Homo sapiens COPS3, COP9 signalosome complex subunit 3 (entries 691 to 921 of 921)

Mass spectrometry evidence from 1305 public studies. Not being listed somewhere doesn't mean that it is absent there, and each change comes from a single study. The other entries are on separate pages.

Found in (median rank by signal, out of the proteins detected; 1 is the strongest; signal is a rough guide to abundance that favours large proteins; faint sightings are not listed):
• pelvis bone marrow; no. 2200 of 5500 (1 study)
• UMRC-2 cells; no. 1500 of 2400 (1 study)
• meninges; no. 1600 of 2800 (2 studies, 1500 to 1700)
• RERF-LC-KJ cells; no. 1700 of 3300 (1 study)
• muscle-tendon tissue; no. 1700 of 3000 (1 study)
• honeycomb cyst airway; no. 1800 of 3500 (1 study)
• D283 Med cells; no. 3000 of 9600 (1 study)
• MDA-MB-435 cells; no. 1400 of 2000 (1 study)
• macrophages; no. 1900 of 3900 (1 study)
• appendix; no. 1400 of 2000 (1 study)
• SF188 cells; no. 1600 of 2800 (1 study)
• ReN-derived astrocytes; no. 1500 of 2300 (1 study)
• ES-2 cells; no. 2200 of 4800 (1 study)
• MKN cells; no. 1500 of 2200 (1 study)
• adrenal medulla; no. 1500 of 2400 (1 study)
• C3A cells; no. 1800 of 3400 (1 study)
• small airway; no. 1600 of 2600 (1 study)
• blood neutrophils; no. 2000 of 4000 (7 studies, 1400 to 2300)
• THP-1 macrophages; no. 2200 of 4800 (8 studies, middle half 1900 to 2500)
• Caco-2 cells (Homo sapiens with Severe acute respiratory syndrome coronavirus 2); no. 2200 of 5100 (4 studies, 1300 to 2900)
• Purkinje cells; no. 1800 of 3400 (1 study)
• KCNR cells; no. 2900 of 8700 (1 study)
• skull; no. 2000 of 4200 (2 studies, 1900 to 2100)
• thyroid gland; no. 2000 of 4100 (2 studies, 1800 to 2200)
• THP-1 macrophages (Homo sapiens with Vaccinia virus); no. 2700 of 7200 (1 study)
• BT12 cells; no. 1500 of 2400 (1 study)
• kidney; no. 2000 of 4200 (4 studies, 1700 to 2300)
• VL-17A cells; no. 2500 of 6100 (1 study)
• HFE145 cells; no. 1500 of 2400 (1 study)
• H1792 cells; no. 1700 of 2900 (1 study)
• colon mucosa; no. 1900 of 3700 (4 studies, 1700 to 2700)
• patient-derived tumoroids; no. 2600 of 6600 (1 study)
• pancreatic β-like cell spheroids; no. 1500 of 2400 (1 study)
• exocrine pancreas parenchyma; no. 1600 of 2500 (1 study)
• nasal epithelium ALI culture; no. 2100 of 4300 (1 study)
• primary hepatocytes; no. 2300 of 5400 (2 studies, 2200 to 2400)
• jejunal mucosa; no. 2500 of 6400 (1 study)
• HFF-1 cells (Homo sapiens with Monkeypox virus); no. 1700 of 3000 (1 study)
• uterine fluid; no. 1600 of 2400 (1 study)
• mitral valve; no. 1700 of 3000 (1 study)
• PL45 cells; no. 1600 of 2500 (1 study)
• circulating osteoprogenitor cells; no. 1700 of 2900 (1 study)
• KURAMOCHI cells; no. 2300 of 5100 (1 study)
• OVSAHO cells; no. 2300 of 5000 (1 study)
• JHOC-5 cells; no. 2700 of 6900 (2 studies, 2300 to 3100)
• KM12L4a cells; no. 2400 of 5600 (1 study)
• low-grade serous ovarian carcinoma cell lines; no. 2400 of 5500 (1 study)
• CaOV3 cells; no. 2300 of 5000 (1 study)
• N/TERT-1 keratinocytes; no. 2700 of 6900 (1 study)
• GP2d cells; no. 2600 of 6200 (1 study)
• Mast97 cells; no. 3100 of 8700 (1 study)
• cancer cell lines; no. 2700 of 6900 (2 studies, 2300 to 3100)
• tumor interstitial fluid; no. 1600 of 2200 (1 study)
• nasal epithelium ALI culture (Homo sapiens with Severe acute respiratory syndrome coronavirus 2); no. 2100 of 4300 (1 study)
• kidney cortex; no. 2200 of 4600 (2 studies, 1500 to 3000)
• SU.86.86 cells; no. 2900 of 7900 (1 study)
• intestinal organoid monolayers (Homo sapiens with microbial community); no. 2600 of 6300 (1 study)
• HFFF-TERT fibroblasts (Homo sapiens with human cytomegalovirus); no. 2500 of 5800 (1 study)
• SeAx cells; no. 2000 of 3500 (1 study)
• iris; no. 1800 of 2800 (1 study)
• fibroblastic foci; no. 1700 of 2700 (1 study)
• ACH-3P cells; no. 1700 of 2600 (1 study)
• Panc 10.05 cells; no. 2500 of 5500 (1 study)
• jejunal enterocytes; no. 2700 of 6200 (1 study)
• EA.hy926 cells; no. 3000 of 7900 (2 studies, 2300 to 3800)
• hepatocytes; no. 2200 of 4100 (7 studies, 2000 to 2900)
• choroid plexus organoids; no. 2700 of 6300 (1 study)
• CD8+ T cell clones; no. 1800 of 2800 (1 study)
• UPMM3 cells; no. 2000 of 3200 (1 study)
• spleen; no. 2000 of 3200 (1 study)
• MCF7-TR cells; no. 2000 of 3100 (1 study)
• ovarian carcinoma; no. 2300 of 4400 (1 study)
• vertebra bone marrow; no. 2600 of 5400 (1 study)
• IGROV1 cells; no. 2600 of 5200 (1 study)
• DU145 cells; no. 2900 of 6200 (2 studies, 2600 to 3100)
• stratum corneum; no. 2200 of 3500 (1 study)
• OMM2.3 cells; no. 2100 of 3300 (1 study)
• placental villi (Homo sapiens with Zika virus); no. 2100 of 3200 (1 study)
• placental villi; no. 2200 of 3200 (1 study)
• hepatocyte spheroids; no. 2200 of 3400 (2 studies, 2100 to 2400)
• HK-2 cells (Homo sapiens with Severe acute respiratory syndrome coronavirus 2); no. 2600 of 4300 (1 study)
• rectal cancer; no. 2500 of 4000 (1 study)
• induced hepatocytes; no. 3100 of 5900 (1 study)
• stem cell-derived cerebral organoids; no. 3000 of 5600 (1 study)
• colorectal adenoma; no. 2900 of 5200 (2 studies, 2800 to 3000)
• bronchoalveolar lavage fluid; no. 2800 of 4600 (1 study)
• kidney tubules; no. 3000 of 5000 (1 study)
• intracellular in epithelial cells (Pseudomonas aeruginosa with Homo sapiens); no. 2800 of 4200 (1 study)
• bile duct; no. 3000 of 4600 (1 study)
• HFF cells infected with parasites (Toxoplasma gondii with Homo sapiens); no. 2800 of 4000 (1 study)
• proximal tubular epithelial cells; no. 3500 of 6400 (1 study)
• TIG-3 cells; no. 3600 of 6700 (1 study)
• PEO1 cells; no. 3500 of 6300 (1 study)
• LNCaP AI cells; no. 3700 of 6700 (1 study)
• perirhinal cortex; no. 3300 of 4900 (1 study)
• metastatic pancreatic ductal adenocarcinoma tumor; no. 4800 of 7000 (1 study)

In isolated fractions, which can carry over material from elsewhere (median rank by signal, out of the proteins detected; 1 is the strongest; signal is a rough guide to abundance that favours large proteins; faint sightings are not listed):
• Man-13 embryonic stem cells, culture medium; no. 13 of 2300 (1 study)
• HEK293F cells, cytoplasm; no. 330 of 5700 (1 study)
• red blood cells, membranes; no. 230 of 1100 (1 study)
• rhabdomyosarcoma cells, membranes; no. 480 of 4500 (1 study)
• MT-2 cells, culture medium (Homo sapiens with human T-lymphotropic virus 1); no. 250 of 830 (1 study)
• foreskin fibroblasts, cytoplasm; no. 670 of 5900 (1 study)
• MIA PaCa-2 cells, soluble fraction; no. 400 of 2000 (1 study)
• LNCaP cells, extracellular vesicles; no. 580 of 3800 (1 study)
• Expi293F cells, extracellular vesicles; no. 510 of 2900 (1 study)
• iPSC-derived motor neurons, synaptosomes; no. 560 of 3300 (1 study)
• naive pluripotent stem cells, chromatin; no. 760 of 5600 (1 study)
• MIA PaCa-2 cells, membranes; no. 490 of 2300 (1 study)
• HEK293F cells, nucleus; no. 810 of 5100 (1 study)
• HEK293 cells, cytosol; no. 670 of 3500 (1 study)
• glioblastoma cells, culture medium; no. 560 of 2400 (1 study)
• neuroblastoma xenograft, plasma membrane; no. 830 of 4400 (1 study)
• Jurkat cells, extracellular vesicles; no. 810 of 4100 (2 studies, 800 to 820)
• HEK293 cells, culture medium; no. 640 of 2500 (1 study)
• THP-1 cells, culture medium; no. 560 of 2000 (1 study)
• HBEC34-KT cells, culture medium; no. 940 of 5000 (1 study)
• MDA-MB-231 cells, sheddome supernatant; no. 610 of 2100 (1 study)
• HEK293T cells, FUS droplets; no. 680 of 2400 (1 study)
• HEK293 cells, soluble fraction; no. 930 of 4300 (1 study)
• BEAS-2B cells, cytoplasm; no. 890 of 3800 (1 study)
• fibroblasts, cytosol (Homo sapiens with Murine respirovirus); no. 1200 of 5900 (1 study)
• fibroblasts, cytosol; no. 1200 of 6100 (1 study)
• Huh7 cells, cytoplasm; no. 1200 of 5700 (1 study)
• HUVEC, culture medium; no. 880 of 3100 (1 study)
• iPSC-derived cortical neurons, insoluble fraction; no. 890 of 3200 (1 study)
• IMR-90 cells, insoluble fraction; no. 1400 of 7300 (1 study)
• HCT116 cells, cytoplasm; no. 910 of 3200 (1 study)
• LS1034 cells, culture medium; no. 1200 of 5700 (1 study)
• white matter, extracellular vesicles; no. 1000 of 3500 (1 study)
• IMR-90 cells, soluble fraction; no. 1400 of 7100 (1 study)
• angular gyrus, Sarkosyl-soluble fraction; no. 1100 of 4000 (1 study)
• engineered vascular tissue, soluble extract; no. 1600 of 8100 (1 study)
• HEK293T cells, microsomes; no. 1600 of 6400 (1 study)
• LAPC-4 cells, extracellular vesicles; no. 1600 of 5600 (1 study)
• spinal cord, synaptoneurosomes; no. 1600 of 5500 (1 study)
• fibroblasts, nucleus; no. 1900 of 6600 (1 study)
• fibroblasts, nucleus (Homo sapiens with Murine respirovirus); no. 1900 of 6600 (1 study)

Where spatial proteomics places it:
• cytosol; U2OS cells, HEK293 cells, THP-1 cells, iNeurons, HaCaT cells, iPSC-CMs, CFBE41o- cells, A549 cells
• cytosol, including cytoskeleton; HCC827 cells, NCI-H322 cells, U251 cells

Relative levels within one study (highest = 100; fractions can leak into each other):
• SET-2 cells 100, NB4 cells 76, UT-7 cells 70, SKM-1 cells 69, down to HL-60 cells 36
• AsPC-1 cells 100, SW1990 cells 94, HPAC cells 93, PANC-1 cells 87, down to Panc 10.05 cells 35
• red blood cells 100, reticulocytes 69, bone marrow reticulocytes 31
• fractions of HEK293T cells: whole 100, microsomes 67, REEP5-positive ER membrane vesicles 42

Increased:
• human A375 melanoma cells | BRAF inhibitor-resistant vs sensitive A375 cells | 2-fold (n=3)
• human Calu-3 cells | SARS-CoV-2 infection (24 h) vs mock | 1.4-fold (n=3)
• extracellular vesicles from human HEK-293T cells | TSPAN3 overexpression vs CD63 overexpression | 3.2-fold (n=3)
• human HEK293T cells | MG132 vs DMSO in complete medium | 1.6-fold (n=4)
• immature hepatocytes (day 16 of differentiation) derived from human embryonic stem cells | HNF4A DNA-binding domain deletion vs wild type, at day 16 | 1.7-fold (n=4)
• human iPSC-derived cardiomyocytes | day 60 vs day 5 of maturation, wild type | 2.4-fold (n=3)
• human iPSC-derived cardiomyocytes | day 60 vs day 5 of maturation, cTnC D65A mutant | 4.7-fold (n=3)
• human K562 chronic myeloid leukemia cells and their imatinib-resistant derivative ImR | imatinib-resistant ImR vs parental K562, both drug-free | 1.7-fold (n=4)
• extracellular vesicles secreted by human MOLM-14 acute myeloid leukemia cells | 100 nM crenolanib vs DMSO control | 1.4-fold (n=3)
• extracellular vesicles secreted by human MOLM-14 acute myeloid leukemia cells | 10 nM crenolanib plus 50 nM HPI-1 vs DMSO control | 1.4-fold (n=3)
• full-thickness skin biopsies from leg wounds of healthy older adults | 2 days after wounding vs 1 day after wounding | 1.4-fold (n=14)
• full-thickness skin biopsies from leg wounds of healthy older adults | 7 days after wounding vs 1 day after wounding | 1.4-fold (n=14)

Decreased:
• human CD4+ T cells infected in vitro with wild-type HIV-1 | tazemetostat vs DMSO, wild-type HIV-1 infection | 1.8-fold (n=6)
• 10-week cortical organoids differentiated from human induced pluripotent stem cells vs human induced pluripotent stem cells (UCLiOO017-A-1 line) | cortical organoids (BrainPhys medium) vs undifferentiated iPSCs | 1.5-fold (n=3)
• human HEK293T cells | NDUFB10 knockout vs wild type | 1.5-fold (n=3)
• human induced pluripotent stem cells undergoing hepatogenic differentiation | day 12 of HC3X differentiation vs day 0 undifferentiated | 1.8-fold (n=4)
• human induced pluripotent stem cells undergoing hepatogenic differentiation | day 20 of HC3X differentiation vs day 0 undifferentiated | 1.8-fold (n=4)
• human HMC3 microglial cells | narciclasine (24 h) vs DMSO | 1.6-fold (n=3)
• human HMC3 microglial cells | Torin2 (24 h) vs DMSO | 1.8-fold (n=3)
• polysomes isolated from human Huh7 cells | poliovirus (4 h) vs mock | quantified only in Mock (n=3)
• infrarenal abdominal aorta tissue from human adults | aneurysm tissue without thrombus vs control aorta | 3.6-fold (n=5)
• human KOLF2.1J iPSCs differentiated into neurons in culture | day 7 of neuronal differentiation vs undifferentiated iPSCs | 2.2-fold (n=5)
• human Ff-I01 iPSCs differentiated into hepatocyte-like cells in 2D culture | day 7 of differentiation vs day 0 iPSCs | 2.3-fold (n=3)
• human Ff-I01 iPSCs differentiated into hepatocyte-like cells in 2D culture | day 9 of differentiation vs day 0 iPSCs | 2.2-fold (n=3)
• human Ff-I01 iPSCs differentiated into hepatocyte-like cells in 2D culture | day 11 of differentiation vs day 0 iPSCs | 2.3-fold (n=3)
• human Ff-I01 iPSCs differentiated into hepatocyte-like cells in 2D culture | day 13 of differentiation vs day 0 iPSCs | 2.8-fold (n=3); this study has 2 more such comparisons
• WHO grade I meningioma tumour tissue from patients | formalin-fixed paraffin-embedded vs fresh frozen preservation | 2-fold (n=8)
• formalin-fixed paraffin-embedded pancreas tissue from people | pancreatic ductal adenocarcinoma vs normal | 1.5-fold (n=9)
• human ReNcell neural stem cells differentiated into neurons | day 18 vs day 0 of neuronal induction, 2D culture | 1.4-fold (n=2)
• human SH-SY5Y neuroblastoma cells | retinoic acid in 10% FBS for 6 days vs undifferentiated | 1.5-fold (n=3)
• human SW620 colorectal cancer cells | oxaliplatin vs untreated, both with scramble siRNA | 5.6-fold (n=3)
• human SW620 colorectal cancer cells | oxaliplatin vs untreated, both with OGT knockdown | 2.5-fold (n=3)
• formalin-fixed paraffin-embedded testis biopsies from men with azoospermia | Sertoli cell only syndrome vs obstructive azoospermia with normal spermatogenesis | 2-fold (n=9)

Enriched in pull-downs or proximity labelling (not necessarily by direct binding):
• anti-FLAG pull-downs from human BT-12 atypical teratoid rhabdoid tumor cells | 3xFLAG-AMBRA1 pull-down vs 3xFLAG alone | 2.7-fold (n=5)
• anti-FLAG pull-downs from human BT-16 atypical teratoid rhabdoid tumor cells | 3xFLAG-AMBRA1 pull-down vs 3xFLAG alone, both with pevonedistat | 3.7-fold (n=5)
• human cerebrospinal fluid peptides in the flow-through of mixed-mode anion exchange glycopeptide enrichment | nanoparticle set B enrichment vs no nanoparticles | quantified only in Nanoparticle B (n=2)
• anti-FLAG pull-downs from human CHLA-06 atypical teratoid rhabdoid tumor cells | 3xFLAG-AMBRA1 pull-down vs 3xFLAG alone, both with pevonedistat | 2.2-fold (n=5)
• anti-FLAG pull-downs from human CHLA-266 atypical teratoid rhabdoid tumor cells | 3xFLAG-AMBRA1 pull-down vs 3xFLAG alone | 2.6-fold (n=5)
• anti-FLAG pull-downs from human CHLA-266 atypical teratoid rhabdoid tumor cells | 3xFLAG-AMBRA1 pull-down vs 3xFLAG alone, both with pevonedistat | 2.8-fold (n=5)
• anti-V5 pull-downs from human COV318 ovarian cancer cells | V5-CT45 pull-down vs V5 alone | quantified only in COV318 V5-CT45 (n=3)
• streptavidin pull-downs of biotinylated proteins from cultured human epithelial cells expressing BioID2 constructs | BioID2-CRBN pull-down vs control | 24-fold (n=5)
• chromatin immunoprecipitates from doxycycline-induced human H9-TCF7L1 embryonic stem cells | anti-FLAG (FLAG-TCF7L1) pull-down vs IgG control | 7-fold (n=3)
• GFP-Trap pull-downs from chromatin-enriched extracts of human HCT116 cells | CSA-mClover pull-down vs untagged parental cell pull-down | 30-fold (n=6)
• GFP-Trap pull-downs from chromatin-enriched extracts of human HCT116 cells | CSA-mClover pull-down vs untagged parental cell pull-down, untreated cells | 36-fold (n=2)
• affinity enrichments from human HEK293 cell extracts | NEDD8 bait vs empty beads | 28-fold (n=3)
• affinity enrichments from human HEK293 cell extracts | ubiquitin bait vs empty beads | 8.7-fold (n=3)
• affinity enrichments from human HEK293 cell extracts | non-hydrolyzable pS65-ubiquitin bait vs empty beads | 8.3-fold (n=3)
• GFP-Trap pull-downs from doxycycline-induced human Flp-In T-REx 293 cells | GFP-FIP200 pull-down vs GFP alone, EBSS starvation for 2 h | 2.1-fold (n=3)
• streptavidin pull-downs of probe-labelled HEK293 cell lysate | alkyne probe ABP865 pull-down vs DMSO | 3.8-fold (n=3)
• Strep-tag pull-downs from human HEK293T cell lysate with recombinant H1.2 bait vs Strep-tag pull-downs from human HEK293T cell lysate with no bait protein | H1.2 pull-down vs beads only | quantified only in H1.2 wild-type (n=3)
• Strep-Tactin pull-downs from human HEK293T whole cell extract | Strep-tagged ubiquitin pull-down vs empty beads | 3.6-fold (n=3)
• anti-GFP pull-downs from human HEK293T cells transiently expressing GFP-fusion proteins | GFP-TRIB2 pull-down vs GFP alone | quantified only in TRIB2 (n=3)
• streptavidin pull-downs from human HEK293T (Flp-In T-REx 293) cells with tetracycline-induced expression of the biotin ligase BirA*, grown with biotin | PSMA4-BirA* pull-down vs BirA* alone | 8.9-fold (n=4)
• anti-FLAG/STREP affinity purifications from human HEK293T cells | FLAG-STREP-Elongin-C/MYC-Elongin-B pull-down vs FLAG-STREP empty vector pull-down | quantified only in Elongin-C bait (n=3)
• Strep-Tactin pull-downs from human HEK293T cells | AKAP2 pull-down vs empty vector pull-down | 3.6-fold (n=3)
• anti-FLAG pull-downs from mitochondria of human HEK293T cells | TOMM22-FLAG pull-down vs empty vector pull-down | 2.5-fold (n=4)
• anti-FLAG pull-downs from human MDA-MB-231 cells | Flag-UBL3 pull-down vs Flag empty vector | quantified only in Flag-UBL3 (n=3)
• anti-FLAG pull-downs from human MDA-MB-231 cells | Flag-UBL3 pull-down vs Flag-UBL3 C113/114A mutant pull-down | quantified only in Flag-UBL3 (n=3)
• anti-V5 pull-downs from human OVCAR5 ovarian cancer cells | V5-CT45 pull-down vs V5 alone | quantified only in OVCAR5 V5-CT45 (n=3)
• streptavidin pull-downs from human RPMI8226 cells expressing TurboID-CSN5 | TurboID-CSN5 with biotin vs without biotin | 6.8-fold (n=3)

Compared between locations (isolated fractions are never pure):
• Homo sapiens CD4+ T cells | nucleus vs cytosol, resting cells | 3.1-fold lower (n=3)
• Homo sapiens CD4+ T cells | membrane/organelle fraction vs cytosol, resting cells | 1.8-fold lower (n=3)
• Homo sapiens cultured cells | nucleus vs cytoplasm in mock-infected cells | 2.5-fold lower (n=4)
• conditioned medium of human DiFi colorectal cancer cells | exomeres vs extracellular vesicle pellet, 2D culture | 4.4-fold higher (n=3)
• Homo sapiens | embryonic stem cells vs foreskin fibroblasts | 1.5-fold lower (n=3)
• Homo sapiens foreskin fibroblasts | nuclear vs cytoplasmic fraction, mock-infected | 2.2-fold lower (n=3)
• Homo sapiens HEK293F cells | nuclear fraction vs cytoplasmic fraction | 2.3-fold lower (n=4)
• human HEK293T cells expressing cleavable epitope-tagged REEP5 | microsomes vs cell lysate | 1.5-fold lower (n=3)
• human HEK293T cells expressing cleavable epitope-tagged SEC61b | microsomes vs cell lysate | 1.4-fold lower (n=3)
• Homo sapiens | hepatic stellate cells vs hepatocytes | 2.5-fold higher (n=3)
• Homo sapiens | HUVECs vs iPSCs | 1.9-fold higher (n=3)
• extracellular vesicles from conditioned medium of human Jurkat cells | 100,000 g pellet vs 10,000 g pellet | 1.7-fold lower (n=3)
• Homo sapiens | liver sinusoidal endothelial cells vs hepatocytes | 3-fold higher (n=3)
• human neural stem cells | nucleus vs cytosol | 1.8-fold lower (n=4)
• human SW620 colorectal cancer cells | small membrane-bound remnants vs cell lysate | 1.6-fold higher (n=3)
• Homo sapiens trophectoderm stem cells | extruded nanovesicles vs whole cell lysate | 2.7-fold lower (n=5)

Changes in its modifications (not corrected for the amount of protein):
• S407 phosphorylation (Q9UNS2): human RPE1 epithelial cells | DYRK1B-SFB overexpression (doxycycline, 36 h) vs DYRK1B control line | 1.8-fold lower (n=2)
• S410 phosphorylation (Q9UNS2): human 59M ovarian cancer cells | CT45 siRNA vs control siRNA, untreated | 1.8-fold lower (n=4)
• S410 phosphorylation (Q9UNS2): human MIA PaCa-2 pancreatic cancer cells | MRTX1257 (24 h) vs DMSO | 1.9-fold higher (n=4)
• S410 phosphorylation (Q9UNS2): human PANC-1 pancreatic carcinoma cells | vvDD-IL2 vaccinia virus infection vs mock | 1.8-fold higher (n=4)
• S415 phosphorylation (Q9UNS2): human PANC-1 pancreatic carcinoma cells | vvDD-IL2 vaccinia virus infection vs mock | 2.1-fold higher (n=4)
• S423 phosphorylation (Q9UNS2): human DLD-1 cells | 10% serum (10 min) vs untreated | 2.3-fold lower (n=4)
• S423 phosphorylation (Q9UNS2): human RC-K8 lymphoma cell clones | ZNF217 knockout vs wild type | 2.6-fold lower (n=4)
• S423 phosphorylation (Q9UNS2): human retinal pigment epithelial cells | USP7 inhibitor (4 h) vs untreated | 1.4-fold lower (n=2)
• S423 phosphorylation (Q9UNS2): human retinal pigment epithelial cells | okadaic acid vs untreated | 1.4-fold lower (n=3)
• S423 phosphorylation (Q9UNS2): human RPE-1 retinal pigment epithelial cells | DYRK1A(WT)-SFB overexpression vs parental | 1.5-fold lower (n=4)
• S423 phosphorylation (Q9UNS2): human RPE-1 retinal pigment epithelial cells | kinase-dead DYRK1A(K188R)-SFB vs wild-type DYRK1A-SFB overexpression | 1.4-fold higher (n=4)
• S423 phosphorylation (Q9UNS2): human pluripotent stem cells differentiating into cerebral organoids | 8 days vs 0 min of differentiation | 1.4-fold lower (n=4)